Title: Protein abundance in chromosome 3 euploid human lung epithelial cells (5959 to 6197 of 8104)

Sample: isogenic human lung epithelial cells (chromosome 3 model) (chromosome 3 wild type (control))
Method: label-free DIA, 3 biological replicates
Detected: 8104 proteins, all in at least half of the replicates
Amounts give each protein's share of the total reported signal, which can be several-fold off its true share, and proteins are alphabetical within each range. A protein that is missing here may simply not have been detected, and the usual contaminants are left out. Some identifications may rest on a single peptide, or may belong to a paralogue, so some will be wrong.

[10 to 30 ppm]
Actin filament-associated protein 1-like 1 (AFAP1L1)
Rho GTPase-activating protein 18 (ARHGAP18)
Rho GTPase-activating protein 8 (ARHGAP8)
Galactosylgalactosylxylosylprotein 3-beta-glucuronosyltransferase 3 (B3GAT3)
Beta-1,4 N-acetylgalactosaminyltransferase 2 (B4GALNT2)
Basic helix-loop-helix ARNT-like protein 1 (BMAL1)
UPF0729 protein C18orf32 (C18orf32)
Uncharacterized protein C3orf38 (C3orf38)
Ceroid-lipofuscinosis neuronal protein 6 (CLN6)
Cytochrome c oxidase assembly protein COX16 homolog, mitochondrial (COX16)
Chondroitin sulfate proteoglycan 4 (CSPG4)
Dedicator of cytokinesis protein 9 (DOCK9)
Eukaryotic translation initiation factor 5A-2 (EIF5A2)
ETS domain-containing protein Elk-1 (ELK1)
Enhancer of polycomb homolog 1 (EPC1)
N-acetyltransferase ESCO2 (ESCO2)
Nuclease EXOG, mitochondrial (EXOG)
F-box/LRR-repeat protein 6 (FBXL6)
F-box/SPRY domain-containing protein 1 (FBXO45)
Gamma-aminobutyric acid receptor-associated protein-like 1 (GABARAPL1)
Glutaredoxin-2, mitochondrial (GLRX2)
Golgi membrane protein 1 (GOLM1)
Glycerol-3-phosphate acyltransferase 4 (GPAT4)
HAUS augmin-like complex subunit 3 (HAUS3)
Kin of IRRE-like protein 1 (KIRREL1)
Multiple epidermal growth factor-like domains protein 8 (MEGF8)
E3 ubiquitin-protein ligase MIB1 (MIB1)
E3 ubiquitin-protein ligase MYCBP2 (MYCBP2)
NEDD4 family-interacting protein 1 (NDFIP1)
Metalloendopeptidase OMA1, mitochondrial (OMA1)
Peroxisomal trans-2-enoyl-CoA reductase (PECR)
DNA polymerase epsilon subunit 2 (POLE2)
DNA polymerase subunit gamma-1 (POLG)
DNA repair protein RAD51 homolog 1 (RAD51)
E3 ubiquitin-protein ligase RNF34 (RNF34)
AP-4 complex accessory subunit RUSC1 (RUSC1)
Secreted and transmembrane protein 1 (SECTM1)
Sentrin-specific protease 1 (SENP1)
Organic cation/carnitine transporter 2 (SLC22A5)
Sugar phosphate exchanger 3 (SLC37A3)
Neutral amino acid transporter 9 (SLC38A9)
Sugar transporter SWEET1 (SLC50A1)
Synaptojanin-1 (SYNJ1)
Transcription initiation factor TFIID subunit 3 (TAF3)
Protein TASOR 2 (TASOR2)
Tax1-binding protein 1 (TAX1BP1)
Transcription elongation factor, mitochondrial (TEFM)
Tumor suppressor candidate gene 1 protein (TUSC1)
UDP-N-acetylhexosamine pyrophosphorylase-like protein 1 (UAP1L1)
Serine/threonine-protein kinase VRK3 (VRK3)
WW domain-containing transcription regulator protein 1 (WWTR1)
YEATS domain-containing protein 2 (YEATS2)
Zinc finger protein 281 (ZNF281)

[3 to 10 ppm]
Dol-P-Man:Man(7)GlcNAc(2)-PP-Dol alpha-1,6-mannosyltransferase (ALG12)
Alpha-ketoglutarate-dependent dioxygenase alkB homolog 4 (ALKBH4)
Alpha-ketoglutarate-dependent dioxygenase alkB homolog 7, mitochondrial (ALKBH7)
Ankyrin repeat domain-containing protein 54 (ANKRD54)
Putative annexin A2-like protein (ANXA2P2)
Rho guanine nucleotide exchange factor 11 (ARHGEF11)
ADP-ribosylation factor-like protein 15 (ARL15)
Protein ARV1 (ARV1)
Arsenite methyltransferase (AS3MT)
Cyclic AMP-dependent transcription factor ATF-6 beta (ATF6B)
Beclin-1 (BECN1)
Biogenesis of lysosome-related organelles complex 1 subunit 5 (BLOC1S5)
Peregrin (BRPF1)
BTB/POZ domain-containing protein 2 (BTBD2)
UPF0669 protein C6orf120 (C6orf120)
Guided entry of tail-anchored proteins factor CAMLG (CAMLG)
E3 ubiquitin-protein ligase CBL-B (CBLB)
E3 SUMO-protein ligase CBX4 (CBX4)
Coiled-coil domain-containing protein 174 (CCDC174)
Centrosomal protein CCDC61 (CCDC61)
Cyclin-C (CCNC)
CD320 antigen (CD320)
CDK5 regulatory subunit-associated protein 2 (CDK5RAP2)
Centrosomal AT-AC splicing factor (CENATAC)
Centromere protein F (CENPF)
Centromere protein T (CENPT)
Centrosomal protein of 170 kDa (CEP170)
Centrosomal protein of 78 kDa (CEP78)
Centrin-3 (CETN3)
Coiled-coil-helix-coiled-coil-helix domain-containing protein 7 (CHCHD7)
Chromodomain-helicase-DNA-binding protein 6 (CHD6)
Serine/threonine-protein kinase Chk1 (CHEK1)
Protein capicua homolog (CIC)
Corepressor interacting with RBPJ 1 (CIR1)
H(+)/Cl(-) exchange transporter 3 (CLCN3)
Claudin-12 (CLDN12)
Cap-specific mRNA (nucleoside-2'-O-)-methyltransferase 2 (CMTR2)
CCR4-NOT transcription complex subunit 4 (CNOT4)
Protein cordon-bleu (COBL)
Death domain-containing protein CRADD (CRADD)
CBP80/20-dependent translation initiation factor (CTIF)
Triacylglycerol hydrolase DDHD2 (DDHD2)
ATP-dependent RNA helicase DDX19B (DDX19B)
Sphingolipid delta(4)-desaturase DES1 (DEGS1)
Dynein axonemal light chain 4 (DNAL4)
Dynamin-1 (DNM1)
Segment polarity protein dishevelled homolog DVL-3 (DVL3)
Cytoplasmic dynein 2 heavy chain 1 (DYNC2H1)
Protein-lysine N-methyltransferase EEF2KMT (EEF2KMT)
Ectopic P granules protein 5 homolog (EPG5)
DNA excision repair protein ERCC-5 (ERCC5)
Exophilin-5 (EXPH5)
Glycosaminoglycan xylosylkinase (FAM20B)
Protein FAM8A1 (FAM8A1)
F-box only protein 21 (FBXO21)
F-box only protein 4 (FBXO4)
Fibronectin type III domain-containing protein 3B (FNDC3B)
Glycerophosphodiester phosphodiesterase 1 (GDE1)
Bifunctional UDP-N-acetylglucosamine 2-epimerase/N-acetylmannosamine kinase (GNE)
GTP-binding protein 8 (GTPBP8)
HAUS augmin-like complex subunit 2 (HAUS2)
HMG domain-containing protein 4 (HMGXB4)
Heparan sulfate 2-O-sulfotransferase 1 (HS2ST1)
Intraflagellar transport protein 52 homolog (IFT52)
Immunoglobulin superfamily member 1 (IGSF1)
SOSS complex subunit C (INIP)
Inositol polyphosphate 5-phosphatase K (INPP5K)
Integrin alpha-1 (ITGA1)
Integrin beta-8 (ITGB8)
Junction-mediating and -regulatory protein (JMY)
Histone-lysine N-methyltransferase 2A (KMT2A)
Kynurenine--oxoglutarate transaminase 1 (KYAT1)
Serine/threonine-protein kinase LATS1 (LATS1)
Probable D-lactate dehydrogenase, mitochondrial (LDHD)
Protein LIAT1 (LIAT1)
Lipopolysaccharide-induced tumor necrosis factor-alpha factor (LITAF)
Leucine-rich repeat-containing protein 14 (LRRC14)
LYR motif-containing protein 1 (LYRM1)
Methyl-CpG-binding domain protein 4 (MBD4)
Microcephalin (MCPH1)
Mediator of RNA polymerase II transcription subunit 11 (MED11)
Mitoguardin 2 (MIGA2)
55 kDa erythrocyte membrane protein (MPP1)
rRNA methyltransferase 2, mitochondrial (MRM2)
Myocardin-related transcription factor A (MRTFA)
Transcription termination factor 4, mitochondrial (MTERF4)
Translation initiation factor IF-3, mitochondrial (MTIF3)
Myotubularin-related protein 12 (MTMR12)
Peptide chain release factor 1-like, mitochondrial (MTRF1L)
Myomesin-1 (MYOM1)
NEDD4-binding protein 1 (N4BP1)
NAC-alpha domain-containing protein 1 (NACAD)
Nuclear receptor coactivator 6 (NCOA6)
NADH dehydrogenase [ubiquinone] 1 alpha subcomplex assembly factor 8 (NDUFAF8)
BOS complex subunit NOMO1 (NOMO1)
Neuropilin-2 (NRP2)
2-oxoglutarate and iron-dependent oxygenase domain-containing protein 3 (OGFOD3)
Poly(A) polymerase gamma (PAPOLG)
Phosphatidylcholine transfer protein (PCTP)
CDP-diacylglycerol--glycerol-3-phosphate 3-phosphatidyltransferase, mitochondrial (PGS1)
Phosphatase and actin regulator 2 (PHACTR2)
Pleckstrin homology-like domain family A member 1 (PHLDA1)
Progesterone-induced-blocking factor 1 (PIBF1)
1-phosphatidylinositol 3-phosphate 5-kinase (PIKFYVE)
Cytoplasmic phosphatidylinositol transfer protein 1 (PITPNC1)
Membrane-associated phosphatidylinositol transfer protein 3 (PITPNM3)
1-phosphatidylinositol 4,5-bisphosphate phosphodiesterase delta-3 (PLCD3)
Nuclear envelope pore membrane protein POM 121 (POM121)
Protein phosphatase 1 regulatory subunit 12C (PPP1R12C)
Serine/threonine-protein phosphatase 2A 56 kDa regulatory subunit beta isoform (PPP2R5B)
Proline-rich protein 14 (PRR14)
PX domain-containing protein kinase-like protein (PXK)
R3H and coiled-coil domain-containing protein 1 (R3HCC1)
Coiled-coil domain-containing protein R3HCC1L (R3HCC1L)
Rab-3A-interacting protein (RAB3IP)
DNA repair and recombination protein RAD54B (RAD54B)
Ribosomal biogenesis factor (RBIS)
RNA-binding protein 38 (RBM38)
E3 ubiquitin-protein ligase RNF13 (RNF13)
E3 ubiquitin-protein ligase RNF5 (RNF5)
Retinitis pigmentosa 9 protein (RP9)
RPA-interacting protein (RPAIN)
Ras-responsive element-binding protein 1 (RREB1)
Retrotransposon Gag-like protein 8C (RTL8C)
NAD(P)H oxidoreductase RTN4IP1, mitochondrial (RTN4IP1)
Spindle assembly abnormal protein 6 homolog (SASS6)
Sterol regulatory element-binding protein cleavage-activating protein (SCAP)
Sodium channel modifier 1 (SCNM1)
Syndecan-1 (SDC1)
Selenoprotein N (SELENON)
SH2B adapter protein 1 (SH2B1)
SIN3-HDAC complex-associated factor (SINHCAF)
Tyrosine-protein phosphatase non-receptor type substrate 1 (SIRPA)
NAD-dependent protein deacetylase sirtuin-3, mitochondrial (SIRT3)
Spindle and kinetochore-associated protein 2 (SKA2)
Solute carrier family 25 member 16 (SLC25A16)
High affinity copper uptake protein 1 (SLC31A1)
GDP-fucose transporter 1 (SLC35C1)
Zinc transporter ZIP10 (SLC39A10)
Proton-coupled folate transporter (SLC46A1)
Sodium/myo-inositol cotransporter (SLC5A3)
Sorting nexin-11 (SNX11)
Sorting nexin-7 (SNX7)
Sphingosine kinase 1 (SPHK1)
STARD3 N-terminal-like protein (STARD3NL)
Stromal interaction molecule 2 (STIM2)
Sulfotransferase 1A3 (SULT1A3)
Transcriptional adapter 1 (TADA1)
Transcription initiation factor TFIID subunit 12 (TAF12)
Transcription initiation factor TFIID subunit 2 (TAF2)
Transcription initiation factor TFIID subunit 9 (TAF9)
Deoxyribonuclease TATDN3 (TATDN3)
Tudor domain-containing protein 7 (TDRD7)
Transcription factor Dp-1 (TFDP1)
TCF3 fusion partner (TFPT)
52 kDa repressor of the inhibitor of the protein kinase (THAP12)
Serine/threonine-protein kinase tousled-like 2 (TLK2)
Transmembrane protein 102 (TMEM102)
Transmembrane protein 222 (TMEM222)
Transmembrane protein 35B (TMEM35B)
Trimeric intracellular cation channel type B (TMEM38B)
Transmembrane protein 65 (TMEM65)
Transmembrane protein with metallophosphoesterase domain (TMPPE)
Tumor necrosis factor receptor superfamily member 10A (TNFRSF10A)
TNFAIP3-interacting protein 1 (TNIP1)
Trafficking protein particle complex subunit 10 (TRAPPC10)
E3 ubiquitin-protein ligase TRIM22 (TRIM22)
TSC22 domain family protein 4 (TSC22D4)
tRNA-splicing endonuclease subunit Sen2 (TSEN2)
Tetratricopeptide repeat protein 39B (TTC39B)
Transcription termination factor 1 (TTF1)
Tubulin--tyrosine ligase (TTL)
Terminal uridylyltransferase 4 (TUT4)
UV radiation resistance-associated gene protein (UVRAG)
WW domain-containing adapter protein with coiled-coil (WAC)
Actin-binding protein WASF1 (WASF1)
WD repeat domain phosphoinositide-interacting protein 3 (WDR45B)
WD repeat, SAM and U-box domain-containing protein 1 (WDSUB1)
Wolframin (WFS1)
Zinc finger and BTB domain-containing protein 7B (ZBTB7B)
rRNA N(6)-adenosine-methyltransferase ZCCHC4 (ZCCHC4)
Zinc finger protein 316 (ZNF316)
Zinc finger protein 318 (ZNF318)
Zinc finger protein 330 (ZNF330)
Zinc finger protein 644 (ZNF644)
Zinc finger protein 668 (ZNF668)